**LPI 18:2**

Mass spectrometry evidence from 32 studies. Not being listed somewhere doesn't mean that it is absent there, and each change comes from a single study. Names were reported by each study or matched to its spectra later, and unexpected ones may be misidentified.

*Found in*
blood plasma (Homo sapiens) — 6 studies
blood plasma (Mus musculus) — 5 studies
blood serum (Homo sapiens) — 4 studies
liver (Mus musculus) — 4 studies
heart (Mus musculus) — 2 studies
bulb (Allium sativum) — 1 study
skeletal muscle (Danio rerio) — 1 study
brain organoids (Homo sapiens) — 1 study
monocytes (Homo sapiens) — 1 study
HT-1080 cells (Homo sapiens) — 1 study
leaf (Lactuca sativa) — 1 study
brown adipose tissue (Mus musculus) — 1 study
kidney (Mus musculus) — 1 study
small intestine (Mus musculus) — 1 study
epididymal adipose tissue (Mus musculus) — 1 study
cerebral cortex (Mus musculus) — 1 study
feces (Mus musculus) — 1 study
ear skin (Mus musculus) — 1 study
Neuro2A cells (Mus musculus) — 1 study
colon (Mus musculus) — 1 study
heart ventricle (Mus musculus) — 1 study
liver tumor (Mus musculus) — 1 study
leaf (Ocimum basilicum) — 1 study

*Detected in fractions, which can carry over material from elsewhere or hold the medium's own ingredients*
skeletal muscle, mitochondria (Homo sapiens) — 1 study
kidney cortex, mitochondria (Rattus norvegicus) — 1 study

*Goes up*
Spade vs wild type at 10 weeks [ear skin of mice at 10 weeks of age]: 2.7x (n=3)
Fads2 knockout vs wild type [kidney of 8-10 week old male C57BL/6J mice]: 2x (n=3)
acute 5% CCl4 vs olive oil control [liver of adult male mice]: 2.7x (n=6)

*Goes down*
alkylglycerol diet vs standard chow, in dilated cardiomyopathy [blood plasma of 26-week-old male mice]: 1.8x (n=8)
infarct region 3 days after ischemia/reperfusion vs sham control [left ventricle heart tissue of mice]: 1.7x (n=6)
infarct region 7 days after ischemia/reperfusion vs sham control [left ventricle heart tissue of mice]: 2.1x (n=6)
dilated cardiomyopathy vs non-transgenic, both on standard chow [ventricles of 26-week-old male mice]: 1.9x (n=7)
dnPI3K transgene (homozygous) vs non-transgenic, males [ventricles of approximately 20-week-old male FVB/N mice]: 1.9x (n=7)